## Trinucleotide repeat-containing gene 6C protein (TNRC6C), Homo sapiens

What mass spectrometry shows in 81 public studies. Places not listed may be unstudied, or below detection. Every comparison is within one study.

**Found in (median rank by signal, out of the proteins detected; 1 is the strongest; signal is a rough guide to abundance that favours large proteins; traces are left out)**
- D283 Med cells [#1800 of 9600 (1 study)]
- iPSC-derived retinal pigment epithelium [#2600 of 7600 (1 study)]
- KCNR cells [#3400 of 8700 (1 study)]
- cancer cell lines [#3300 of 7300 (1 study)]
- stem cell-derived cerebral organoids [#2900 of 5600 (1 study)]
- MAST109 cells [#3600 of 8700 (1 study)]
- MOLT-4 cells [#2900 of 5000 (1 study)]
- Mast97 cells [#4000 of 8700 (1 study)]
- NB1 cells [#4100 of 8300 (2 studies)]
- JJN-3 cells [#4200 of 8400 (1 study)]
- Flp-In T-REx 293 cells [#4200 of 8300 (1 study)]
- HEK293T cells [#4000 of 6800 (4 studies, 3500 to 6400)]
- SH-SY5Y cells [#4700 of 9000 (6 studies, 4300 to 6000)]
- induced neurons [#4500 of 8000 (2 studies, 4300 to 4700)]
- NCI-H929 cells [#4700 of 8500 (1 study)]
- induced pluripotent stem cells [#4200 of 6700 (1 study)]
- medulloblastoma [#4700 of 8200 (1 study)]
- medulloblastoma tumor [#4700 of 8300 (1 study)]
- SK-MEL-28 cells [#5500 of 11000 (1 study)]
- iPSC-derived neuronal cells [#4700 of 7600 (1 study)]
- cortical organoids [#4200 of 6100 (1 study)]
- lymphoma cell lines [#5200 of 9100 (1 study)]
- HCT116 cells [#5200 of 8800 (4 studies, 4600 to 7400)]
- fibroblasts (Homo sapiens with Murine respirovirus) [#4800 of 7300 (1 study)]
- fibroblasts [#4900 of 7300 (1 study)]
- MD55A3 cells [#5000 of 7700 (1 study)]
- Jurkat cells [#5300 of 8400 (3 studies, 1600 to 5700)]
- Merkel cell carcinoma xenograft tumor (Homo sapiens with Mus musculus) [#6000 of 11000 (1 study)]
- iPSC-derived neural cells [#5300 of 8300 (1 study)]
- cerebral organoids [#5200 of 7800 (1 study)]
- BE(2)-C cells [#5100 of 7400 (1 study)]
- A375 cells [#5700 of 9000 (1 study)]
- HEK293 cells [#5400 of 7900 (4 studies, 2800 to 6800)]
- HEK293 Flp-In cells [#5700 of 8400 (1 study)]
- LS180 cells [#6500 of 11000 (1 study)]
- 1321N1 cells [#6800 of 11000 (1 study)]
- iPSC-derived cardiomyocytes [#7500 of 11000 (1 study)]

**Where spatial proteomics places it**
- nucleus [NCI-H2009 cells]
- centrosome [HEK293 cells]
- high-density nucleosol, including ribosome [NCI-H322 cells]
- cytosol [HEK293 cells]

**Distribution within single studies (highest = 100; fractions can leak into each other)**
- LCC2 cells 100, SK-BR-3 cells 99, MCF7 cells 67, HCC1187 cells 57, down to HCC70 cells 40
- MDA-MB-157 cells 100, HCC1419 cells 61, MCF7 cells 56, CAL-51 cells 55, down to SUM149PT cells 33
- ALL-SIL cells 100, COG-LL-317 cells 68, DND-41 cells 65, Jurkat cells 59, down to NALL-1 cells 13

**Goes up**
- gemcitabine (20 nM, 24 h) vs untreated, in human A375 melanoma cells: 1.5x (n=3)
- 14 days of differentiation (PBS) vs undifferentiated, in human neural stem cells differentiated in culture for 14 days vs human neural stem cells in culture: 1.6x (n=3)
- BRG1 knockout after 8 months vs early time point, in human HCT116 colorectal cancer cells: 1.3x (n=2)
- Ngn2-induced neurons (18 days) vs hiPSCs, in human hiPSC-derived Ngn2-induced neurons vs human hiPSCs: 11x (n=2)
- day 1 vs day 0 of neuronal differentiation, in H9 human embryonic stem cells differentiating into induced neurons by NGN2 induction: 1.3x (n=2)
- day 12 vs day 0 of neuronal differentiation, in H9 human embryonic stem cells differentiating into induced neurons by NGN2 induction: 1.7x (n=2)
- day 14 of neuronal differentiation vs undifferentiated iPSCs, in human KOLF2.1J iPSCs differentiated into neurons in culture: 1.5x (n=5)
- differentiation day 3 (72 h) vs proliferating myoblasts (day -1), in immortalized human KM155C25 skeletal muscle satellite cells: 1.4x (n=3)
- temozolomide for 6 days vs untreated, in human U251 glioblastoma cells under continuous temozolomide treatment: 1.6x (n=5)

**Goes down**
- influenza A virus infection (18 h) vs mock, in human A549 cells: 2.2x (n=3)
- MG132 vs DMSO in cysteine-free medium, in human HEK293T cells: 1.6x (n=4)
- PHD2 and GSTP1 double knockout vs control, in human HT29 colorectal cancer cells: 1.5x (n=3)
- compound T (48 h) vs DMSO, in human LNCaP cells: 1.6x (n=3)
- co-culture with MDA-MB-231 cells (24 h, Transwell) vs culture alone, in human MCF7 breast cancer cells: 1.3x (n=3)
- tamoxifen-resistant (TAMR) vs parental, both serum-starved and unstimulated, in human MCF7 breast cancer cells: 2x (n=3)
- tamoxifen-resistant (TAMR) cells with 4-hydroxytamoxifen vs parental cells in normal medium, in human MCF7 breast cancer cells: 1.5x (n=3)
- radioresistant vs parental (radiosensitive), in human MDA-MB-231 triple-negative breast cancer cells: quantified only in parental (n=3)
- day 120 vs day 40 in hSYN1::dTomato+ neurons, in hSYN1::dTomato-positive cells FACS-sorted from telencephalic organoids grown from human H9 dual reporter stem cells: 1.7x (n=3)
- differentiation for 10 days vs undifferentiated, wild type, in human SH-SY5Y neuroblastoma cells: 2.7x (n=3)
- hypoxia vs normoxia, both at pH 6.4, in human SW1222 colorectal cancer cells: 2.1x (n=3)

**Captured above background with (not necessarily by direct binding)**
- RAF1 catalytic domain-TurboID vs GFP-TurboID, both in full medium, in streptavidin pull-downs of biotinylated proteins from human cells with doxycycline-inducible TurboID fusions: quantified only in CAT full medium (n=3)
- RAF1 catalytic domain-TurboID vs GFP-TurboID, both amino acid starved for 30 min, in streptavidin pull-downs of biotinylated proteins from human cells with doxycycline-inducible TurboID fusions: quantified only in CAT AA starved (n=3)
- wild-type TTP-APEX2 pull-down vs GFP-APEX2 pull-down, in streptavidin pull-downs of APEX2-labelled proteins from human HEK293 cells expressing APEX2-fused constructs: 2.2x (n=3)
- HA-miniTurboID-DPP9 S730A pull-down vs cells without bait, both with thapsigargin, in streptavidin pull-downs of biotinylated proteins from human HEK293 DPP9 knockout Flp-In T-REx cells: quantified only in mTB-DPP9 S730A bait (n=2)
- GlcNAz labeling vs no GlcNAz, in GlcNAz click-chemistry pull-downs from human HEK293T cells: 4.8x (n=3)
- BioID-Myc-EYA4 pull-down vs BioID-Myc alone, in streptavidin pull-downs of biotinylated proteins from human HEK293T cells expressing BioID-Myc constructs: 5.4x (n=4)
- wild-type TTP-APEX2 pull-down vs GFP-APEX2 control, in streptavidin pull-downs of APEX2-labelled proteins from doxycycline-induced human HEK293T cells expressing APEX2 fusion constructs: 2.4x (n=3)
- TurboID::SQSTM1 pull-down vs TurboID alone, in streptavidin pull-downs of biotinylated proteins from human HEK-293T cells transduced with lentiviral constructs: 2.8x (n=4)
- wild-type FUS-eGFP pull-down vs untargeted control pull-down, in anti-GFP pull-downs from human iPSC-derived neurons: quantified only in FUS WT (n=3)
- P525L FUS-eGFP pull-down vs untargeted control pull-down, in anti-GFP pull-downs from human iPSC-derived neurons: quantified only in FUS P525L (n=3)
- Kv1.3-TurboID fusion pull-down vs non-TurboID control pull-down, in streptavidin pull-downs of biotinylated proteins from human Jurkat T cells: quantified only in Kv1.3-TurboID (n=3)
- UltraID-MALT1 wild type vs UltraID-P2A-MALT1 control, in streptavidin pull-downs of biotin-labelled proteins from MALT1-knockout Jurkat cells reconstituted with UltraID constructs: 11x (n=3)
- CXXC1 pull-down vs IgG control, in anti-IgG, anti-CXXC1 and anti-SETD1 immunoprecipitations from human multiple myeloma cells: quantified only in CXXC1 IP (n=4)
- Env BioID vs negative control, in BioID proximity-labelled proteins from human T-REx HEK293 cells: 5.9x (n=4)
- MX2-TurboID fusion vs TurboID released from MX2 (T2A control), no interferon, in streptavidin pull-downs of biotinylated proteins from human U87-MG cells expressing doxycycline-induced MX2 constructs with TurboID: quantified only in MX2 -IFN (n=4)
- MX2-TurboID fusion vs TurboID released from MX2 (T2A control), both infected with HSV-1, in streptavidin pull-downs of biotinylated proteins from human U87-MG cells expressing doxycycline-induced MX2 constructs with TurboID: quantified only in MX2 HSV-1 (n=4)

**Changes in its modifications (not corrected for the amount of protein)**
- S1218 phosphorylation (Q9HCJ0): HBSS starvation (1 h) vs fed DMEM, in human A549 cells: 2.9x higher (n=6)
- S1218 phosphorylation (Q9HCJ0): 30 min anti-IgM stimulation vs unstimulated, both with DMSO solvent, in human BL-2 Burkitt lymphoma cells: 3x lower (n=2)
- S1218 phosphorylation (Q9HCJ0): 10% serum (10 min) vs untreated, in human MIA PaCa-2 cells: 7.6x lower (n=4)
- S1218 phosphorylation (Q9HCJ0): brigatinib (2.5 µM, 24 h) vs untreated, in human OVCAR-8 ovarian cancer cells: 2.6x lower (n=3)
- S1218 phosphorylation (Q9HCJ0): LB-100 (4 µM, 12 h) vs untreated, in human SW-480 colorectal adenocarcinoma cells: 1.6x higher (n=4)
- S1521 phosphorylation (Q9HCJ0): 10% serum (10 min) vs untreated, in human cardiac myocytes (HCM) in culture: 2.3x higher (n=4)
- S1521 phosphorylation (Q9HCJ0): 10% serum (10 min) vs untreated, in human DLD-1 cells: 2.2x higher (n=4)
- S1565 phosphorylation (Q9HCJ0): 10% serum (10 min) vs untreated, in human BT-474 cells: 1.6x higher (n=4)
- S1565 phosphorylation (Q9HCJ0): 10% serum (10 min) vs untreated, in human cardiac myocytes (HCM) in culture: 2.3x higher (n=4)
- S1565 phosphorylation (Q9HCJ0): 10% serum (10 min) vs untreated, in human DLD-1 cells: 4.2x higher (n=4)
- S1565 phosphorylation (Q9HCJ0): 10% serum (10 min) vs untreated, in human ML-1 cells: 1.9x higher (n=4)
- S778 phosphorylation (Q9HCJ0): 10% serum (10 min) vs untreated, in human cardiac myocytes (HCM) in culture: 1.7x higher (n=4)
- S778 phosphorylation (Q9HCJ0): 10% serum (10 min) vs untreated, in human HaCaT cells: 2.8x higher (n=4)
- S778 phosphorylation (Q9HCJ0): activation for 6 h vs unstimulated, in human Jurkat T cells: 2.3x higher (n=3)
- S778 phosphorylation (Q9HCJ0): 500 nM HSND80 (24 h) vs DMSO, in human MDA-MB-231 breast cancer cells: 4.8x lower (n=4)
- S778 phosphorylation (Q9HCJ0): LB-100 (4 µM, 12 h) vs untreated, in human SW-480 colorectal adenocarcinoma cells: 1.8x higher (n=4)
- S924 phosphorylation (Q9HCJ0): DYRK1B-SFB overexpression (doxycycline, 36 h) vs DYRK1B control line, in human RPE1 epithelial cells: 1.6x higher (n=2)
- S924 phosphorylation (Q9HCJ0): DYRK1A(WT)-SFB overexpression vs parental, in human RPE-1 retinal pigment epithelial cells: 1.4x lower (n=4)
- S924 phosphorylation (Q9HCJ0): kinase-dead DYRK1A(K188R)-SFB vs wild-type DYRK1A-SFB overexpression, in human RPE-1 retinal pigment epithelial cells: 1.4x higher (n=4)
- T1451 phosphorylation (Q9HCJ0): 10% serum (10 min) vs untreated, in human cardiac myocytes (HCM) in culture: 13x higher (n=4)
- T1451 phosphorylation (Q9HCJ0): 10% serum (10 min) vs untreated, in human DLD-1 cells: 4x higher (n=4)
- T1920 phosphorylation (Q9HCJ0): 10% serum (10 min) vs untreated, in human BT-474 cells: 17x higher (n=4)
- T780 phosphorylation (Q9HCJ0): 10% serum (10 min) vs untreated, in human BT-474 cells: 2.1x higher (n=4)